Title: Mouse liver proteome in Traf7 knockout versus wild type at circadian time 6

TRAF7 is a RING-type E3 ubiquitin ligase that the study identifies as promoting ubiquitination and proteasomal degradation of DBP, a clock-controlled transcription factor that acts on D-box genes. Livers from Traf7 knockout and wild-type adult mice kept in constant darkness were collected at projected circadian time 6, mid subjective day, and analysed by label-free data-independent acquisition proteomics.

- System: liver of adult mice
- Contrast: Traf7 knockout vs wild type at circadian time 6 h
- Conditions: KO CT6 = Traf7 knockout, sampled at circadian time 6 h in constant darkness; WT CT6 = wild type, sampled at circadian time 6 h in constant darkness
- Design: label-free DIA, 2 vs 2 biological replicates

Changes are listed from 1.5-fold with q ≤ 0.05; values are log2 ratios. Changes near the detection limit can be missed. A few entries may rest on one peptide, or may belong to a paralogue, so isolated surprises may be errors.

Of 4661 proteins compared, none was higher and 1 lower in “KO CT6” than in “WT CT6”.

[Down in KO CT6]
- Gsta2 (Glutathione S-transferase A2) [-1.8, 2/2 agree]

Glutathione S-transferase A2 stands out, about 3.4-fold lower in the knockout. With only two replicates per genotype, this difference may reflect genetic background rather than loss of TRAF7 itself.